ephD Probable oxidoreductase EphD in Mycobacterium tuberculosis

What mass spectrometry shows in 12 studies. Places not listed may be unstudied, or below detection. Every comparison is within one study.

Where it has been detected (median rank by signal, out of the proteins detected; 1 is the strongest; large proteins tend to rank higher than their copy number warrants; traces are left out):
• cultured cells: no. 480 of 2000 (11 studies, middle half 410 to 680)

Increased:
• corramycin (0.125x MIC, 5 d) vs DMSO [Mycobacterium tuberculosis H37Ra cells grown in 7H9 medium with OADC]: 1.6× (n=4)

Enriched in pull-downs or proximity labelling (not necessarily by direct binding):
• TB15.3 pull-down vs FLAG control [anti-FLAG pull-downs from Mycobacterium tuberculosis H37Rv]: 7.4× (n=3)
• mutant TB15.3 pull-down vs FLAG control [anti-FLAG pull-downs from Mycobacterium tuberculosis H37Rv]: 9.1× (n=3)